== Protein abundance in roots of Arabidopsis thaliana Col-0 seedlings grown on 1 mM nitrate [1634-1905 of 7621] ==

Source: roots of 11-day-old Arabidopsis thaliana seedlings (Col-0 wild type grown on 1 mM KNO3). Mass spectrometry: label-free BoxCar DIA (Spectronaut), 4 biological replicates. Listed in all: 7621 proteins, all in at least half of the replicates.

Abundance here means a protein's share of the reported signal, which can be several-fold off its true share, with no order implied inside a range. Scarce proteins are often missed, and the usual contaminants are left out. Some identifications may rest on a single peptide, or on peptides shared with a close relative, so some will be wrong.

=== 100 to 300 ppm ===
ABCC14 (ABC transporter C family member 14) [Q9LZJ5]; ACLA-2 (ATP-citrate synthase alpha chain protein 2) [O22718]; AGD8 (Probable ADP-ribosylation factor GTPase-activating protein AGD8) [Q8H100]; AGD9 (Probable ADP-ribosylation factor GTPase-activating protein AGD9) [Q9FIQ0]; AHB2 (Anaerobic nitrite reductase AHB2) [O24521]; AK1 (Aspartokinase 1, chloroplastic) [Q9LYU8]; AKR2A (Ankyrin repeat domain-containing protein 2A) [Q9SAR5]; AP17 (AP-2 complex subunit sigma) [Q84WL9]; APXT (L-ascorbate peroxidase T, chloroplastic) [Q42593].
ARPC3 (Actin-related protein 2/3 complex subunit 3) [Q1ECJ7]; At1g05150 (Uncharacterized TPR repeat-containing protein At1g05150) [O23052]; At1g07040 (2-oxoadipate dioxygenase/decarboxylase, chloroplastic) [Q9LMJ7]; At1g07310 (Calcium-dependent lipid-binding (CaLB domain) family protein) [AT1G07310]; At1g11930 (Putative pyridoxal phosphate-dependent enzyme%2C YBL036C type) [AT1G11930]; At1g16870 (mitochondrial 28S ribosomal protein S29-like protein) [AT1G16870]; At1g20760 (Calcium-binding EF hand family protein) [AT1G20760]; At1g21080 (DNAJ heat shock N-terminal domain-containing protein) [AT1G21080]; At1g22510 (E3 ubiquitin-protein ligase RNF170-like protein (DUF 1232)) [AT1G22510].
At1g28510 (Optic atrophy 3 protein (OPA3)) [AT1G28510]; At1g29470 (Probable methyltransferase PMT24) [Q6NPR7]; At1g30470 (SIT4 phosphatase-associated family protein) [AT1G30470]; At1g31130 (polyadenylate-binding protein 1-B-binding protein) [AT1G31130]; At1g36730 (Probable eukaryotic translation initiation factor 5-1) [Q9C8F1]; AT1G49670 (ARP protein (REF)); At1g51060 (Probable histone H2A.1) [Q9C681]; AT1G64570 (Homeodomain-like superfamily protein); At1g75170 (Sec14p-like phosphatidylinositol transfer family protein) [AT1G75170].
At2g27140 (HSP20-like chaperones superfamily protein) [AT2G27140]; At2g33210 (Chaperonin CPN60-like 1, mitochondrial) [Q8L7B5]; At2g40240 (Pentatricopeptide repeat-containing protein At2g40240, mitochondrial) [Q9S733]; At2g47710 (Adenine nucleotide alpha hydrolases-like superfamily protein) [AT2G47710]; At3g01790 (Ribosomal protein L13 family protein) [AT3G01790]; At3g01930 (Major facilitator superfamily protein) [AT3G01930]; At3g03920 (Putative H/ACA ribonucleoprotein complex subunit 1-like protein 1) [Q8VZT0]; At3g07320 (O-Glycosyl hydrolases family 17 protein) [AT3G07320]; At3g11800 (Expp1 protein) [AT3G11800].
At3g12800 (Peroxisomal 2,4-dienoyl-CoA reductase [(3E)-enoyl-CoA-producing]) [Q9LTV6]; At3g22290 (Endoplasmic reticulum vesicle transporter protein) [AT3G22290]; At3g29010 (Biotin/lipoate A/B protein ligase family) [AT3G29010]; At3g47200 (UPF0481 protein At3g47200) [Q9SD53]; AT3G61820 (Eukaryotic aspartyl protease family protein); At4g02580 (NADH dehydrogenase [ubiquinone] flavoprotein 2, mitochondrial) [O22769]; At4g10050 (esterase/lipase/thioesterase family protein) [AT4G10050]; At4g12390 (pectin methylesterase inhibitor 1) [AT4G12390]; At4g13860 (RNA-binding (RRM/RBD/RNP motifs) family protein) [AT4G13860].
At4g17830 (Acetylornithine deacetylase) [Q9C5C4]; At4g27640 (ARM repeat superfamily protein) [AT4G27640]; At4g29480 (Mitochondrial ATP synthase subunit G protein) [AT4G29480]; At4g31810 (Small ribosomal subunit protein mS47) [Q8RXN4]; At4g38640 (Plasma-membrane choline transporter family protein) [AT4G38640]; AT5G05520 (Outer membrane OMP85 family protein); At5g08180 (H/ACA ribonucleoprotein complex subunit 2-like protein) [Q9LEY9]; At5g13560 (structural maintenance of chromosomes protein) [AT5G13560]; At5g14105 (Transmembrane protein) [AT5G14105].
At5g18970 (AWPM-19-like family protein) [AT5G18970]; At5g19110 (Eukaryotic aspartyl protease family protein) [AT5G19110]; At5g24710 (Transducin/WD40 repeat-like superfamily protein) [AT5G24710]; At5g42100 (Glucan endo-1,3-beta-glucosidase 10) [Q9FHX5]; AT5G43400 (plant/protein); At5g53070 (Ribosomal protein L9/RNase H1) [AT5G53070]; At5g58300 (Probable inactive receptor kinase At5g58300) [Q9LVM0]; AVT6A (Amino acid transporter AVT6A) [Q9LI61]; BGLU25 (Probable inactive beta-glucosidase 25) [O82772].
BHLH36 (Transcription factor bHLH36) [Q9FLI1]; BRO1 (Vacuolar-sorting protein BRO1) [F4HXZ1]; CBP20 (Nuclear cap-binding protein subunit 2) [Q9XFD1]; CBSDUFCH2 (DUF21 domain-containing protein At1g55930, chloroplastic) [Q84R21]; CDA1 (Cytidine deaminase 1) [O65896]; CEL1 (Endoglucanase 8) [Q9CAC1]; CXE5 (Probable carboxylesterase 5) [Q9FX94]; CYP19-3 (Peptidyl-prolyl cis-trans isomerase CYP19-3) [Q38867]; CYP71A12 (Cytochrome P450 71A12) [O49340].
CYP71B28 (Cytochrome P450 71B28) [Q9SAE3]; CYP71B6 (Cytochrome P450 71B6) [O65787]; DDI1 (Protein DNA-DAMAGE INDUCIBLE 1) [Q1EBV4]; DHS1 (Phospho-2-dehydro-3-deoxyheptonate aldolase 1, chloroplastic) [P29976]; DIR13 (Dirigent protein 13) [Q9T017]; DIR6 (Dirigent protein 6) [Q9SUQ8]; ERDJ3B (DnaJ protein ERDJ3B) [Q9LZK5]; EULS3 (Ricin B-like lectin EULS3) [Q945P1]; EXPA15 (Expansin-A15) [O80622].
FAHD1 (Oxaloacetate tautomerase FAHD1, mitochondrial) [Q93ZE5]; FIB1 (rRNA 2'-O-methyltransferase fibrillarin 1) [Q9FEF8]; FLA6 (Fasciclin-like arabinogalactan protein 6) [Q9SIL7]; FMOGS-OX4 (Flavin-containing monooxygenase FMO GS-OX4) [Q93Y23]; FTSHI5 (Probable inactive ATP-dependent zinc metalloprotease FTSHI 5, chloroplastic) [F4J3N2]; GAMMACAL1 (Gamma carbonic anhydrase-like 1, mitochondrial) [Q9FMV1]; GGH2 (Gamma-glutamyl hydrolase 2) [O65355]; GLN1-1 (Glutamine synthetase cytosolic isozyme 1-1) [Q56WN1]; GRF2 (14-3-3-like protein GF14 omega) [Q01525].
GSTF4 (Glutathione S-transferase F4) [Q84TK0]; GSTU10 (Glutathione S-transferase U10) [Q9CA57]; HEN2 (DExH-box ATP-dependent RNA helicase DExH10) [Q9ZVW2]; IMPA1 (Importin subunit alpha-1) [Q96321]; LAC3 (Laccase-3) [Q56YT0]; LACS7 (Long chain acyl-CoA synthetase 7, peroxisomal) [Q8LKS5]; LSM3A (Sm-like protein LSM3A) [Q9LMN4]; LSM7 (Sm-like protein LSM7) [Q9SI54]; LTPG28 (Non-specific lipid transfer protein GPI-anchored 28) [Q1G3I0].
MDAR3 (Monodehydroascorbate reductase 3) [Q9SR59]; MDAR4 (Monodehydroascorbate reductase 4, peroxisomal) [Q9LK94]; MEFG1 (Elongation factor G-1, mitochondrial) [Q9C641]; MSSP1 (Monosaccharide-sensing protein 1) [Q96290]; NAD-ME1 (NAD-dependent malic enzyme 1, mitochondrial) [Q9SIU0]; NADP-ME1 (NADP-dependent malic enzyme 1) [O82191]; NAPRT1 (Nicotinate phosphoribosyltransferase 1) [Q8RWM2]; NOP5-1 (Probable nucleolar protein 5-1) [O04658]; NUDT16 (Nudix hydrolase 16, mitochondrial) [Q9LHK1].
NUP155 (Nuclear pore complex protein NUP155) [F4HXV6]; NUP205 (Nuclear pore complex protein NUP205) [F4KBW6]; OASC (Cysteine synthase, mitochondrial) [Q43725]; OPR2 (12-oxophytodienoate reductase 2) [Q8GYB8]; OXA1 (Mitochondrial inner membrane protein OXA1) [Q42191]; PATROL1 (Protein unc-13 homolog) [Q8RX56]; PBC1 (Proteasome subunit beta type-3-A) [Q9XI05]; PCS1 (Glutathione gamma-glutamylcysteinyltransferase 1) [Q9S7Z3]; PECT1 (Ethanolamine-phosphate cytidylyltransferase) [Q9ZVI9].
PER31 (Peroxidase 31) [Q9LHA7]; PHB6 (Prohibitin-6, mitochondrial) [Q9SIL6]; PME47 (Probable pectinesterase/pectinesterase inhibitor 47) [Q9FF77]; PMK (Phosphomevalonate kinase, peroxisomal) [Q9C6T1]; POB1 (BTB/POZ domain-containing protein POB1) [Q9FPW6]; PPA5 (Soluble inorganic pyrophosphatase 5) [O82597]; PRXIIF (Peroxiredoxin-2F, mitochondrial) [Q9M7T0]; RAF20 (RAF-like serine/threonine-protein kinase 20) [Q9SAJ2]; RER1C (Protein RER1C) [Q9ZWI7].
RH14 (DEAD-box ATP-dependent RNA helicase 14) [Q8H136]; RLP44 (Receptor-like protein 44) [Q9M2Y3]; RPL28C (Large ribosomal subunit protein eL28y) [Q9M0E2]; RPN3B (26S proteasome non-ATPase regulatory subunit 3 homolog B) [Q9LQR8]; RPP3B (Large ribosomal subunit protein P3y) [Q9LVC9]; RPS15A (Small ribosomal subunit protein uS19u) [Q08112]; RPS2C (Small ribosomal subunit protein uS5x) [P49688]; RPS5B (Small ribosomal subunit protein uS7y) [P51427]; SAC5 (Phosphoinositide phosphatase SAC5) [Q8RW97].
SAM2 (S-adenosylmethionine synthase 2) [P17562]; SEC24B (Protein transport protein SEC24 B) [Q9M291]; SEC3A (Exocyst complex component SEC3A) [Q9SX85]; SEC8 (Exocyst complex component SEC8) [Q93YU5]; SIP2-1 (Probable aquaporin SIP2-1) [Q9M1K3]; SPP (Signal peptide peptidase) [O81062]; SUMO1 (Small ubiquitin-related modifier 1) [P55852]; SUN1 (SUN domain-containing protein 1) [Q9FF75]; TBL39 (Protein trichome birefringence-like 39) [Q9SIN2].
THY-1 (Bifunctional dihydrofolate reductase-thymidylate synthase 1) [Q05762]; TIC110 (Protein TIC110, chloroplastic) [Q8LPR9]; TMN9 (Transmembrane 9 superfamily member 9) [Q9C5N2]; TOL1 (TOM1-like protein 1) [Q9LFL3]; TOM2AH2 (Tetraspanin-18) [Q93XY5]; TPS1 (Alpha,alpha-trehalose-phosphate synthase [UDP-forming] 1) [Q9SYM4]; UCRQ-1 (Cytochrome b-c1 complex subunit 8-1, mitochondrial) [Q9SG91]; UGT71C5 (UDP-glycosyltransferase 71C5) [Q9FE68]; UGT73B3 (UDP-glycosyltransferase 73B3) [Q8W491].
UGT74B1 (UDP-glycosyltransferase 74B1) [O48676]; UPL1 (E3 ubiquitin-protein ligase UPL1) [Q8GY23]; VPS35B (Vacuolar protein sorting-associated protein 35B) [F4I0P8]; VSR7 (Vacuolar-sorting receptor 7) [Q8L7E3]; VTC4 (Inositol-phosphate phosphatase) [Q9M8S8]; WIN2 (Probable protein phosphatase 2C 59) [Q8RXV3]; Y14 (RNA-binding protein Y14) [F4I9J7].

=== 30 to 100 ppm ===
3BETAHSD/D1 (3beta-hydroxysteroid-dehydrogenase/decarboxylase isoform 1) [Q9FX01]; ABCD1 (ABC transporter D family member 1) [Q94FB9]; AHA7 (ATPase 7, plasma membrane-type) [Q9LY32]; AKR4C10 (Aldo-keto reductase family 4 member C10) [Q84TF0]; ALA1 (Phospholipid-transporting ATPase 1) [P98204]; APY3 (Probable apyrase 3) [Q9XI62]; At1g10140 (At1g10140) [AT1G10140]; At1g13800 (Putative pentatricopeptide repeat-containing protein At1g13800) [Q9LMH5]; At1g14810 (semialdehyde dehydrogenase family protein) [AT1G14810]; At1g21630 (Calcium-binding EF hand family protein) [AT1G21630]; At1g30540 (Actin-like ATPase superfamily protein) [AT1G30540]; AT1G50520 (cytochrome P450%2C family 705%2C subfamily A%2C polypeptide 27); At1g52600 (Peptidase S24/S26A/S26B/S26C family protein) [AT1G52600]; At1g56580 (plant/protein (Protein of unknown function%2C DUF538)) [AT1G56580]; At1g66680 (S-adenosyl-L-methionine-dependent methyltransferases superfamily protein) [AT1G66680]; At1g67680 (SRP72 RNA-binding domain-containing protein) [AT1G67680]; At2g04865 (Protein MAIN-LIKE 2) [F4IFD0]; At2g32240 (early endosome antigen) [AT2G32240]; At2g32850 (Protein kinase superfamily protein) [AT2G32850]; At2g41380 (S-adenosyl-L-methionine-dependent methyltransferases superfamily protein) [AT2G41380].
At2g46140 (Desiccation-related protein At2g46140) [O82355]; At3g22980 (Ribosomal protein S5/Elongation factor G/III/V family protein) [AT3G22980]; At3g28510 (AAA-ATPase At3g28510) [Q9LH84]; At3g51350 (Eukaryotic aspartyl protease family protein) [AT3G51350]; At3g55430 (O-Glycosyl hydrolases family 17 protein) [AT3G55430]; At3g57890 (Tubulin binding cofactor C domain-containing protein) [AT3G57890]; At4g12070 (Uncharacterized protein At4g12070/F16J13_140) [AT4G12070]; At4g20460 (Probable UDP-arabinose 4-epimerase 3) [Q9SUN3]; At4g20840 (Berberine bridge enzyme-like 21) [Q9SVG3]; At4g23470 (PLAC8 family protein) [AT4G23470]; At4g30140 (GDSL esterase/lipase At4g30140) [Q9SZW7]; AT4G38920 (vacuolar-type H[+]-ATPase C3); AT5G43460 (HR-like lesion-inducing protein-like protein); BDX (Protein BIIDXI) [Q8LAR0]; BXL6 (Probable beta-D-xylosidase 6) [Q9LXA8]; CALS12 (Callose synthase 12) [Q9ZT82]; CBP60B (Calmodulin-binding protein 60 B) [Q9FKL6]; CBP60D (Calmodulin-binding protein 60 D) [Q0WVV6]; CCT2 (T-complex protein 1 subunit beta) [Q940P8]; CESA1 (Cellulose synthase A catalytic subunit 1 [UDP-forming]) [O48946].
CGR2 (Probable pectin methylesterase CGR2) [Q9M2Y6]; CLASP (CLIP-associated protein) [Q8RWY6]; CML6 (Calmodulin-like protein 6) [Q9ZR02]; CSLC6 (Probable xyloglucan glycosyltransferase 6) [Q9SRT3]; CYP71B7 (Cytochrome P450 71B7) [Q96514]; DAPF (Diaminopimelate epimerase, chloroplastic) [Q9LFG2]; DGR2 (Protein DUF642 L-GALACTONO-1,4-LACTONE-RESPONSIVE GENE 2) [Q94F20]; DIR14 (Dirigent protein 14) [Q9T019]; DIR23 (Dirigent protein 23) [Q84TH6]; EIF4B2 (Eukaryotic translation initiation factor 4B2) [Q9SAD7]; F6'H1 (Feruloyl CoA ortho-hydroxylase 1) [Q9LHN8]; FHA2 (FHA domain-containing protein FHA2) [Q9SFV2]; FIP1 (GEM-like protein 1) [Q9SE96]; FLA9 (Fasciclin-like arabinogalactan protein 9) [Q9ZWA8]; FPGS1 (Folylpolyglutamate synthase) [F4K2A1]; FTSH10 (ATP-dependent zinc metalloprotease FTSH 10, mitochondrial) [Q8VZI8]; GAMMACA2 (Gamma carbonic anhydrase 2, mitochondrial) [Q9C6B3]; GCP3 (Gamma-tubulin complex component 3) [Q9FG37]; GLCNAC1PUT1 (UDP-N-acetylglucosamine diphosphorylase 1) [Q940S3]; HMA3 (Putative inactive cadmium/zinc-transporting ATPase HMA3) [P0CW77].
IGMT3 (Indole glucosinolate O-methyltransferase 3) [Q9LPU6]; MOS4 (Pre-mRNA-splicing factor SPF27 homolog) [Q949S9]; NFYB2 (Nuclear transcription factor Y subunit B-2) [Q9FGJ3]; NUP93A (Nuclear pore complex protein NUP93A) [O22224]; OSCA1 (Hyperosmolality-gated Ca2+ permeable channel 1.1) [Q9XEA1]; PAE11 (Pectin acetylesterase 11) [Q9FH82]; PAS2 (Very-long-chain (3R)-3-hydroxyacyl-CoA dehydratase PASTICCINO 2) [Q8VZB2]; PBG1 (Proteasome subunit beta type-4) [Q7DLR9]; PIX13 (Probable serine/threonine-protein kinase PIX13) [Q9SII6]; PMD2 (Peroxisomal and mitochondrial division factor 2) [Q9SHJ6]; PP2AB2 (Serine/threonine protein phosphatase 2A 55 kDa regulatory subunit B beta isoform) [Q39247]; PRT6 (E3 ubiquitin-protein ligase PRT6) [F4KCC2]; PSD3 (Phosphatidylserine decarboxylase proenzyme 3) [A4GNA8]; PTC52 (Protochlorophyllide-dependent translocon component 52, chloroplastic) [Q8W496]; PUMP5 (Mitochondrial uncoupling protein 5) [Q9SJY5]; PVA42 (Vesicle-associated protein 4-2) [Q8VYN2]; RBP45B (Polyadenylate-binding protein RBP45B) [Q9SAB3]; RIBA2 (Monofunctional riboflavin biosynthesis protein RIBA 2, chloroplastic) [Q6NLQ7]; RPL19C (Large ribosomal subunit protein eL19y) [P49693]; RPL2-N (Large ribosomal subunit protein uL2mz, N-terminal part) [P93311].
RPL34B (Large ribosomal subunit protein eL34y) [Q9FE65]; RPL9D (Large ribosomal subunit protein uL6x) [Q9SZX9]; RPS10B (Small ribosomal subunit protein eS10y) [Q9FFS8]; RPS3 (Small ribosomal subunit protein uS3m) [Q95749]; RRP5 (rRNA biogenesis protein RRP5) [F4J8K6]; SAL3 (Probable 3'(2'),5'-bisphosphate nucleotidase 3) [Q8GY63]; SAT5 (Serine acetyltransferase 5) [Q42538]; SBT2.3 (Subtilisin-like protease SBT2.3) [Q9FI12]; SGPP (Haloacid dehalogenase-like hydrolase domain-containing protein Sgpp) [Q9ZVJ5]; SMC3 (Structural maintenance of chromosomes protein 3) [Q56YN8]; SMT1 (Cycloartenol-C-24-methyltransferase) [Q9LM02]; SPDSYN1 (Spermidine synthase 1) [Q9ZUB3]; SSL10 (Protein STRICTOSIDINE SYNTHASE-LIKE 10) [Q4V3D9]; SSL6 (Protein STRICTOSIDINE SYNTHASE-LIKE 6) [Q9SD05]; SWAP1 (SUPPRESSOR-OF-WHITE-APRICOT/SURP RNA-binding domain containing protein 1) [O49570]; TCX7 (Protein tesmin/TSO1-like CXC 7) [F4JY84]; TGG5 (Myrosinase 5) [Q3ECS3]; TIF3F1 (Eukaryotic translation initiation factor 3 subunit F) [O04202]; TIM10 (Mitochondrial import inner membrane translocase subunit TIM10) [Q9ZW33]; TPS6 (Alpha,alpha-trehalose-phosphate synthase [UDP-forming] 6) [Q94AH8].
TRM112A (Multifunctional methyltransferase subunit TRM112 homolog A) [Q8LFJ5]; TUBA1 (Tubulin alpha-1 chain) [P11139]; TUBB4 (Tubulin beta-4 chain) [P24636]; UBC5 (Ubiquitin-conjugating enzyme E2 5) [P42749]; UBP14 (Ubiquitin carboxyl-terminal hydrolase 14) [Q8L6Y1]; UGT74F2 (UDP-glycosyltransferase 74F2) [O22822]; UGT76E9 (UDP-glycosyltransferase 76E9) [Q9LS21]; VIP1 (Inositol hexakisphosphate and diphosphoinositol-pentakisphosphate kinase VIP1) [F4J8C6]; VPS15 (Serine/threonine-protein kinase VPS15) [Q9M0E5]; WAV2 (Alpha/beta hydrolase domain-containing protein WAV2) [Q8RXP6]; XDH1 (Xanthine dehydrogenase 1) [Q8GUQ8]; XYLA (Xylose isomerase) [Q9FKK7].